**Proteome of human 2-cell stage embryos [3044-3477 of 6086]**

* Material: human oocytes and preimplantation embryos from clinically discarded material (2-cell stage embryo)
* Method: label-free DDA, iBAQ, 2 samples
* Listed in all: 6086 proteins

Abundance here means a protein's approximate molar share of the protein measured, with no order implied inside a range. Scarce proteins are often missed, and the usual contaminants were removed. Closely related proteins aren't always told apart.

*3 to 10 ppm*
gene	name
AASDHPPT	L-aminoadipate-semialdehyde dehydrogenase-phosphopantetheinyl transferase
ABCD1	ATP-binding cassette sub-family D member 1
ABHD6	Monoacylglycerol lipase ABHD6
ACACA	Acetyl-CoA carboxylase 1
ACADSB	Short/branched chain specific acyl-CoA dehydrogenase, mitochondrial
ADAMTS12	A disintegrin and metalloproteinase with thrombospondin motifs 12
ADGRA3	Adhesion G protein-coupled receptor A3
AGFG2	Arf-GAP domain and FG repeat-containing protein 2
AGPAT1	1-acyl-sn-glycerol-3-phosphate acyltransferase alpha
AGPAT3	1-acyl-sn-glycerol-3-phosphate acyltransferase gamma
AGRN	Agrin
ALG8	Dolichyl pyrophosphate Glc1Man9GlcNAc2 alpha-1,3-glucosyltransferase
ANAPC7	Anaphase-promoting complex subunit 7
ANKLE2	Ankyrin repeat and LEM domain-containing protein 2
ANKRD44	Serine/threonine-protein phosphatase 6 regulatory ankyrin repeat subunit B
ANLN	Anillin
AP2A1	AP-2 complex subunit alpha-1
ARAP1	Arf-GAP with Rho-GAP domain, ANK repeat and PH domain-containing protein 1
ARFGEF1	Brefeldin A-inhibited guanine nucleotide-exchange protein 1
ARHGAP32	Rho GTPase-activating protein 32
ARHGEF18	Rho guanine nucleotide exchange factor 18
ARID1B	AT-rich interactive domain-containing protein 1B
ARID4A	AT-rich interactive domain-containing protein 4A
ASNS	Asparagine synthetase [glutamine-hydrolyzing]
ATAD2B	ATPase family AAA domain-containing protein 2B
ATF7	Cyclic AMP-dependent transcription factor ATF-7
ATF7IP	Activating transcription factor 7-interacting protein 1
ATP13A1	Endoplasmic reticulum transmembrane helix translocase
ATP8B2	Phospholipid-transporting ATPase ID
ATPAF2	ATP synthase mitochondrial F1 complex assembly factor 2
BBS1	BBSome complex member BBS1
BCAS2	Pre-mRNA-splicing factor SPF27
BCL9L	B-cell CLL/lymphoma 9-like protein
BCLAF1	Bcl-2-associated transcription factor 1
BDH1	D-beta-hydroxybutyrate dehydrogenase, mitochondrial
BICD1	Protein bicaudal D homolog 1
BRCC3	Lys-63-specific deubiquitinase BRCC36
BRD4	Bromodomain-containing protein 4
BSCL2	Seipin
BTF3	Transcription factor BTF3
BZW1	eIF5-mimic protein 2
C2orf69	Mitochondrial protein C2orf69
CARD19	Caspase recruitment domain-containing protein 19
CASP9	Caspase-9
CBFB	Core-binding factor subunit beta
CCDC91	Coiled-coil domain-containing protein 91
CCDC93	Coiled-coil domain-containing protein 93
CCNYL1	Cyclin-Y-like protein 1
CDC42EP1	Cdc42 effector protein 1
CDIPT	CDP-diacylglycerol--inositol 3-phosphatidyltransferase
CDS1	Phosphatidate cytidylyltransferase 1
CEMIP2	Cell surface hyaluronidase CEMIP2
CEP43	Centrosomal protein 43
CEP57	Centrosomal protein of 57 kDa
CEP97	Centrosomal protein of 97 kDa
CERT1	Ceramide transfer protein
CHD1	Chromodomain-helicase-DNA-binding protein 1
CHERP	Calcium homeostasis endoplasmic reticulum protein
CHGA	Chromogranin-A
CHTOP	Chromatin target of PRMT1 protein
CIC	Protein capicua homolog
CIP2A	Protein CIP2A
CKAP2	Cytoskeleton-associated protein 2
CKAP4	Cytoskeleton-associated protein 4
CLCN3	H(+)/Cl(-) exchange transporter 3
CLPTM1	Putative lipid scramblase CLPTM1
CNOT1	CCR4-NOT transcription complex subunit 1
CNOT7	CCR4-NOT transcription complex subunit 7
CNST	Consortin
CNTNAP1	Contactin-associated protein 1
COG3	Conserved oligomeric Golgi complex subunit 3
COG4	Conserved oligomeric Golgi complex subunit 4
COQ6	Ubiquinone biosynthesis monooxygenase COQ6, mitochondrial
CORO1C	Coronin-1C
COX16	Cytochrome c oxidase assembly protein COX16 homolog, mitochondrial
CPNE3	Copine-3
CPSF3	Cleavage and polyadenylation specificity factor subunit 3
CPSF4	Cleavage and polyadenylation specificity factor subunit 4
CPT1C	Palmitoyl thioesterase CPT1C
CRISPLD1	Cysteine-rich secretory protein LCCL domain-containing 1
CRNKL1	Crooked neck-like protein 1
CRYBG1	Beta/gamma crystallin domain-containing protein 1
CTH	Cystathionine gamma-lyase
DAPK1	Death-associated protein kinase 1
DCAF13	DDB1- and CUL4-associated factor 13
DCAF7	DDB1- and CUL4-associated factor 7
DCUN1D5	DCN1-like protein 5
DCX	Neuronal migration protein doublecortin
DDHD1	Phospholipase DDHD1
DDX20	Probable ATP-dependent RNA helicase DDX20
DERPC	Decreased expression in renal and prostate cancer protein
DHODH	Dihydroorotate dehydrogenase (quinone), mitochondrial
DHRS1	Dehydrogenase/reductase SDR family member 1
DHX15	ATP-dependent RNA helicase DHX15
DHX33	ATP-dependent RNA helicase DHX33
DHX37	Probable ATP-dependent RNA helicase DHX37
DIS3L	DIS3-like exonuclease 1
DMAC2	Distal membrane-arm assembly complex protein 2
DNAJC21	DnaJ homolog subfamily C member 21
DOT1L	Histone-lysine N-methyltransferase, H3 lysine-79 specific
DPH6	Diphthine--ammonia ligase
DR1	Protein Dr1
DTX2	Probable E3 ubiquitin-protein ligase DTX2
DTX4	E3 ubiquitin-protein ligase DTX4
EGFL7	Epidermal growth factor-like protein 7
EHD4	EH domain-containing protein 4
EIF2AK2	Interferon-induced, double-stranded RNA-activated protein kinase
EIF2AK4	eIF-2-alpha kinase GCN2
EIF5B	Eukaryotic translation initiation factor 5B
ENO3	Beta-enolase
ENOSF1	Mitochondrial enolase superfamily member 1
ENPP5	Ectonucleotide pyrophosphatase/phosphodiesterase family member 5
ERAP1	Endoplasmic reticulum aminopeptidase 1
ERBB2	Receptor tyrosine-protein kinase erbB-2
ERC1	ELKS/Rab6-interacting/CAST family member 1
ERGIC2	Endoplasmic reticulum-Golgi intermediate compartment protein 2
ERI3	ERI1 exoribonuclease 3
ETNK2	Ethanolamine kinase 2
EWSR1	RNA-binding protein EWS
EXOC5	Exocyst complex component 5
EXOC8	Exocyst complex component 8
EXOSC2	Exosome complex component RRP4
FAM20B	Glycosaminoglycan xylosylkinase
FAM8A1	Protein FAM8A1
FAM98C	Protein FAM98C
FBXO11	F-box only protein 11
FBXO6	F-box only protein 6
FDPS	Farnesyl pyrophosphate synthase
FEM1B	Protein fem-1 homolog B
FHIP2B	FHF complex subunit HOOK-interacting protein 2B
FKBP9	Peptidyl-prolyl cis-trans isomerase FKBP9
FLOT1	Flotillin-1
FUBP3	Far upstream element-binding protein 3
FUT8	Alpha-(1,6)-fucosyltransferase
GABRB3/GABRB1/GABRB2	Gamma-aminobutyric acid receptor subunit beta-3
GALNS	N-acetylgalactosamine-6-sulfatase
GAN	Gigaxonin
GCFC2	Intron Large complex component GCFC2
GDPGP1	GDP-D-glucose phosphorylase 1
GEMIN4	Gem-associated protein 4
GLUL	Glutamine synthetase
GNG4	Guanine nucleotide-binding protein G(I)/G(S)/G(O) subunit gamma-4
GNL3	Guanine nucleotide-binding protein-like 3
GOLGB1	Golgin subfamily B member 1
GOLPH3	Golgi phosphoprotein 3
GPC2	Glypican-2
GPN3	GPN-loop GTPase 3
GPR89B/GPR89A	Golgi pH regulator B
GPX7	Glutathione peroxidase 7
GRB10	Growth factor receptor-bound protein 10
GSTA4	Glutathione S-transferase A4
GTF2A2	Transcription initiation factor IIA subunit 2
GTF2B	Transcription initiation factor IIB
GTPBP1	GTP-binding protein 1
GTPBP4	GTP-binding protein 4
H1-5	Histone H1.5
HACL1	2-hydroxyacyl-CoA lyase 1
HAUS4	HAUS augmin-like complex subunit 4
HERC1	Probable E3 ubiquitin-protein ligase HERC1
HNRNPDL	Heterogeneous nuclear ribonucleoprotein D-like
HNRNPL	Heterogeneous nuclear ribonucleoprotein L
HNRNPR	Heterogeneous nuclear ribonucleoprotein R
HNRNPUL2	Heterogeneous nuclear ribonucleoprotein U-like protein 2
HSD17B8	(3R)-3-hydroxyacyl-CoA dehydrogenase
IGFBP6	Insulin-like growth factor-binding protein 6
ILK	Scaffold protein ILK
IMPACT	Protein IMPACT
INF2	Inverted formin-2
ITCH	E3 ubiquitin-protein ligase Itchy homolog
ITPK1	Inositol-tetrakisphosphate 1-kinase
ITPR2	Inositol 1,4,5-trisphosphate-gated calcium channel ITPR2
ITSN1	Intersectin-1
JADE3	Protein Jade-3
JMJD6	Bifunctional arginine demethylase and lysyl-hydroxylase JMJD6
JUP	Junction plakoglobin
KIF20B	Kinesin-like protein KIF20B
KLC2	Kinesin light chain 2
KMT2D	Histone-lysine N-methyltransferase 2D
KPNA3	Importin subunit alpha-4
KRR1	KRR1 small subunit processome component homolog
KSR1	Kinase suppressor of Ras 1
KYAT1	Kynurenine--oxoglutarate transaminase 1
LAMTOR2	Ragulator complex protein LAMTOR2
LEMD3	Inner nuclear membrane protein Man1
LGALSL	Galectin-related protein
LGMN	Legumain
LIN28B	Protein lin-28 homolog B
LIN52	Protein lin-52 homolog
LMNA	Prelamin-A/C
LPCAT4	Lysophospholipid acyltransferase LPCAT4
LRCH1	Leucine-rich repeat and calponin homology domain-containing protein 1
LRP1	Prolow-density lipoprotein receptor-related protein 1
LRP12	Low-density lipoprotein receptor-related protein 12
LRRC20	Leucine-rich repeat-containing protein 20
LRRC75A	Leucine-rich repeat-containing protein 75A
LRRC8A	Volume-regulated anion channel subunit LRRC8A
LSR	Lipolysis-stimulated lipoprotein receptor
LYRM1	LYR motif-containing protein 1
LZTFL1	Leucine zipper transcription factor-like protein 1
LZTR1	Leucine-zipper-like transcriptional regulator 1
MAP7D1	MAP7 domain-containing protein 1
MARCHF5	E3 ubiquitin-protein ligase MARCHF5
MAST1	Microtubule-associated serine/threonine-protein kinase 1
MATR3	Matrin-3
MCM2	DNA replication licensing factor MCM2
MCM9	DNA helicase MCM9
MED16	Mediator of RNA polymerase II transcription subunit 16
MED25	Mediator of RNA polymerase II transcription subunit 25
MED29	Mediator of RNA polymerase II transcription subunit 29
METAP2	Methionine aminopeptidase 2
METTL25	Probable methyltransferase-like protein 25
MEX3B	RNA-binding protein MEX3B
MFGE8	Lactadherin
MGA	MAX gene-associated protein
MIA2	Melanoma inhibitory activity protein 2
MIS18A	Protein Mis18-alpha
MKRN2	E3 ubiquitin-protein ligase makorin-2
MLKL	Mixed lineage kinase domain-like protein
MORC3	MORC family CW-type zinc finger protein 3
MOSPD2	Motile sperm domain-containing protein 2
MOV10	Helicase MOV-10
MPRIP	Myosin phosphatase Rho-interacting protein
MRM2	rRNA methyltransferase 2, mitochondrial
MRM3	rRNA methyltransferase 3, mitochondrial
MRPS11	Small ribosomal subunit protein uS11m
MRPS22	Small ribosomal subunit protein mS22
MRPS23	Small ribosomal subunit protein mS23
MRPS34	Small ribosomal subunit protein mS34
MT-ND5	NADH-ubiquinone oxidoreductase chain 5
MTDH	Protein LYRIC
MTMR12	Myotubularin-related protein 12
MTMR6	Phosphatidylinositol-3,5-bisphosphate 3-phosphatase MTMR6
MTNAP1	Mitochondrial nucleoid-associated protein 1
MTO1	5-taurinomethyluridine-[tRNA] synthase subunit MTO1, mitochondrial
MTRES1	Mitochondrial transcription rescue factor 1
MTRF1L	Peptide chain release factor 1-like, mitochondrial
MYH14	Myosin-14
MYO5B	Unconventional myosin-Vb
NAA30	N-alpha-acetyltransferase 30
NAA38	N-alpha-acetyltransferase 38, NatC auxiliary subunit
NCAPG	Condensin complex subunit 3
NCKIPSD	NCK-interacting protein with SH3 domain
NCOA5	Nuclear receptor coactivator 5
NDC80	Kinetochore protein NDC80 homolog
NDST2	Bifunctional heparan sulfate N-deacetylase/N-sulfotransferase 2
NDUFB8	NADH dehydrogenase [ubiquinone] 1 beta subcomplex subunit 8, mitochondrial
NDUFS6	NADH dehydrogenase [ubiquinone] iron-sulfur protein 6, mitochondrial
NES	Nestin
NF1	Neurofibromin
NGLY1	Peptide-N(4)-(N-acetyl-beta-glucosaminyl)asparagine amidase
NHLRC3	NHL repeat-containing protein 3
NPTN	Neuroplastin
NQO2	Ribosyldihydronicotinamide dehydrogenase [quinone]
NRBP1	Nuclear receptor-binding protein
NRDC	Nardilysin
NRP2	Neuropilin-2
NSD2	Histone-lysine N-methyltransferase NSD2
NSD3	Histone-lysine N-methyltransferase NSD3
NT5DC1	5'-nucleotidase domain-containing protein 1
NUDT11	Diphosphoinositol polyphosphate phosphohydrolase 3-beta
NUDT16	U8 snoRNA-decapping enzyme
NUP210	Nuclear pore membrane glycoprotein 210
NUP214	Nuclear pore complex protein Nup214
NUP98	Nuclear pore complex protein Nup98-Nup96
OPHN1	Oligophrenin-1
OSBPL10	Oxysterol-binding protein-related protein 10
OSGEPL1	tRNA N6-adenosine threonylcarbamoyltransferase, mitochondrial
OXSM	3-oxoacyl-[acyl-carrier-protein] synthase, mitochondrial
P3H2	Prolyl 3-hydroxylase 2
PACC1	Proton-activated chloride channel
PAPOLA	Poly(A) polymerase alpha
PCBP3	Poly(rC)-binding protein 3
PCCA	Propionyl-CoA carboxylase alpha chain, mitochondrial
PCCB	Propionyl-CoA carboxylase beta chain, mitochondrial
PDE12	2',5'-phosphodiesterase 12
PDE7A	High affinity 3',5'-cyclic-AMP phosphodiesterase 7A
PDZRN3	E3 ubiquitin-protein ligase PDZRN3
PEF1	Peflin
PEX19	Peroxisomal biogenesis factor 19
PGS1	CDP-diacylglycerol--glycerol-3-phosphate 3-phosphatidyltransferase, mitochondrial
PHF2	Lysine-specific demethylase PHF2
PHF6	PHD finger protein 6
PIGT	GPI-anchor transamidase component PIGT
PIGU	GPI-anchor transamidase component PIGU
PIGX	GPI alpha-1,4-mannosyltransferase I, stabilizing subunit
PIK3CD	Phosphatidylinositol 4,5-bisphosphate 3-kinase catalytic subunit delta isoform
PIP4K2A	Phosphatidylinositol 5-phosphate 4-kinase type-2 alpha
PITPNB	Phosphatidylinositol transfer protein beta isoform
PLCB3	1-phosphatidylinositol 4,5-bisphosphate phosphodiesterase beta-3
PLCB4	1-phosphatidylinositol 4,5-bisphosphate phosphodiesterase beta-4
PLD2	Phospholipase D2
PLOD1	Procollagen-lysine,2-oxoglutarate 5-dioxygenase 1
PLOD3	Multifunctional procollagen lysine hydroxylase and glycosyltransferase LH3
PLTP	Phospholipid transfer protein
PML	Protein PML
PNN	Pinin
POLE3	DNA polymerase epsilon subunit 3
POLR1C	DNA-directed RNA polymerases I and III subunit RPAC1
POLR2A	DNA-directed RNA polymerase II subunit RPB1
POLR3A	DNA-directed RNA polymerase III subunit RPC1
POP7	Ribonuclease P protein subunit p20
PPP1R2/PPP1R2B	Protein phosphatase inhibitor 2
PPP1R3D	Protein phosphatase 1 regulatory subunit 3D
PPP6R3	Serine/threonine-protein phosphatase 6 regulatory subunit 3
PPWD1	Peptidylprolyl isomerase domain and WD repeat-containing protein 1
PRDM5	PR domain zinc finger protein 5
PRIM2	DNA primase large subunit
PRKAB1	5'-AMP-activated protein kinase subunit beta-1
PRORP	Mitochondrial ribonuclease P catalytic subunit
PRRC2A	Protein PRRC2A
PTGES2	Prostaglandin E synthase 2
PTP4A2	Protein tyrosine phosphatase type IVA 2
PTPN23	Tyrosine-protein phosphatase non-receptor type 23
PTPN4	Tyrosine-protein phosphatase non-receptor type 4
RAB35	Ras-related protein Rab-35
RABGAP1L	Rab GTPase-activating protein 1-like
RAC2	Ras-related C3 botulinum toxin substrate 2
RALGPS2	Ras-specific guanine nucleotide-releasing factor RalGPS2
RALY	RNA-binding protein Raly
RANBP2	E3 SUMO-protein ligase RanBP2
RCBTB2	RCC1 and BTB domain-containing protein 2
RCE1	CAAX prenyl protease 2
REPS1	RalBP1-associated Eps domain-containing protein 1
RICTOR	Rapamycin-insensitive companion of mTOR
RIGI	Antiviral innate immune response receptor RIG-I
RMC1	Regulator of MON1-CCZ1 complex
RPAP1	RNA polymerase II-associated protein 1
RPUSD2	Pseudouridylate synthase RPUSD2
RRP1B	Ribosomal RNA processing protein 1 homolog B
RSAD1	Radical S-adenosyl methionine domain-containing protein 1, mitochondrial
SAP30	Histone deacetylase complex subunit SAP30
SAP30L	Histone deacetylase complex subunit SAP30L
SATB1	DNA-binding protein SATB1
SCAMP3	Secretory carrier-associated membrane protein 3
SCARB1	Scavenger receptor class B member 1
SDAD1	Protein SDA1 homolog
SDHAF2	Succinate dehydrogenase assembly factor 2, mitochondrial
SDHAF3	Succinate dehydrogenase assembly factor 3, mitochondrial
SEH1L	Nucleoporin SEH1
SEMA4A	Semaphorin-4A
SERAC1	Protein SERAC1
SETD1A	Histone-lysine N-methyltransferase SETD1A
SETDB1	Histone-lysine N-methyltransferase SETDB1
SFRP1	Secreted frizzled-related protein 1
SFXN3	Sideroflexin-3
SHPRH	E3 ubiquitin-protein ligase SHPRH
SIRT3	NAD-dependent protein deacetylase sirtuin-3, mitochondrial
SKA2	Spindle and kinetochore-associated protein 2
SLAIN2	SLAIN motif-containing protein 2
SLC27A1	Long-chain fatty acid transport protein 1
SLC2A8	Solute carrier family 2, facilitated glucose transporter member 8
SLC6A6	Sodium- and chloride-dependent taurine transporter
SLC7A2	Cationic amino acid transporter 2
SMAD5	Mothers against decapentaplegic homolog 5
SMARCA5	SWI/SNF-related matrix-associated actin-dependent regulator of chromatin subfamily A member 5
SMC1A	Structural maintenance of chromosomes protein 1A
SMC3	Structural maintenance of chromosomes protein 3
SMC4	Structural maintenance of chromosomes protein 4
SMC6	Structural maintenance of chromosomes protein 6
SMCHD1	Structural maintenance of chromosomes flexible hinge domain-containing protein 1
SNRNP200	U5 small nuclear ribonucleoprotein 200 kDa helicase
SNRPB2	U2 small nuclear ribonucleoprotein B''
SOWAHC	Ankyrin repeat domain-containing protein SOWAHC
SPAG9	C-Jun-amino-terminal kinase-interacting protein 4
SPG21	Maspardin
SRP68	Signal recognition particle subunit SRP68
SRSF4	Serine/arginine-rich splicing factor 4
SS18	Protein SSXT
SSU72	RNA polymerase II subunit A C-terminal domain phosphatase SSU72
STARD5	StAR-related lipid transfer protein 5
STAT5B	Signal transducer and activator of transcription 5B
STBD1	Starch-binding domain-containing protein 1
STON1	Stonin-1
STYX	Serine/threonine/tyrosine-interacting protein
SURF6	Surfeit locus protein 6
SVIP	Small VCP/p97-interacting protein
SYT6	Synaptotagmin-6
SZRD1	SUZ RNA-binding domain-containing
TANC2	Protein TANC2
TAPT1	Transmembrane anterior posterior transformation protein 1 homolog
TBC1D13	TBC1 domain family member 13
TBC1D22A	TBC1 domain family member 22A
TDRD7	Tudor domain-containing protein 7
TDRP	Testis development-related protein
TGFBRAP1	Transforming growth factor-beta receptor-associated protein 1
THUMPD1	THUMP domain-containing protein 1
THYN1	Thymocyte nuclear protein 1
TMEM102	Transmembrane protein 102
TMEM147	BOS complex subunit TMEM147
TMOD3	Tropomodulin-3
TNK1	Non-receptor tyrosine-protein kinase TNK1
TNS1	Tensin-1
TOM1	Target of Myb1 membrane trafficking protein
TOR4A	Torsin-4A
TPST1	Protein-tyrosine sulfotransferase 1
TRAF6	TNF receptor-associated factor 6
TRIM33	E3 ubiquitin-protein ligase TRIM33
TRIP10	Cdc42-interacting protein 4
TRMT61B	tRNA (adenine(58)-N(1))-methyltransferase, mitochondrial
TSEN15	tRNA-splicing endonuclease subunit Sen15
TSPAN14	Tetraspanin-14
TTC9	Tetratricopeptide repeat protein 9A
TTLL5	Tubulin polyglutamylase TTLL5
TUT4	Terminal uridylyltransferase 4
TYSND1	Peroxisomal leader peptide-processing protease
U2AF1	Splicing factor U2AF 35 kDa subunit
U2SURP	U2 snRNP-associated SURP motif-containing protein
UBAC1	Ubiquitin-associated domain-containing protein 1
UBE3C	Ubiquitin-protein ligase E3C
UCK1	Uridine-cytidine kinase 1
UTRN	Utrophin
VCAN	Versican core protein
VPS11	Vacuolar protein sorting-associated protein 11 homolog
VPS4B	Vacuolar protein sorting-associated protein 4B
VPS51	Vacuolar protein sorting-associated protein 51 homolog
VPS52	Vacuolar protein sorting-associated protein 52 homolog
WARS2	Tryptophan--tRNA ligase, mitochondrial
WASH3P/WASH2P/WASHC1/…	Putative WAS protein family homolog 3
WDR12	Ribosome biogenesis protein WDR12
WDR18	WD repeat-containing protein 18
WDR45B	WD repeat domain phosphoinositide-interacting protein 3
WDR53	WD repeat-containing protein 53
WIPF2	WAS/WASL-interacting protein family member 2
ZC3H11A	Zinc finger CCCH domain-containing protein 11A
ZCCHC9	Zinc finger CCHC domain-containing protein 9
ZDHHC20	Palmitoyltransferase ZDHHC20
ZDHHC3	Palmitoyltransferase ZDHHC3
ZKSCAN8	Zinc finger protein with KRAB and SCAN domains 8
ZMAT5	Zinc finger matrin-type protein 5
ZMIZ2	Zinc finger MIZ domain-containing protein 2
ZNF430	Zinc finger protein 430
ZNF7	Zinc finger protein 7
ZSCAN10	Zinc finger and SCAN domain-containing protein 10
ZSCAN2	Zinc finger and SCAN domain-containing protein 2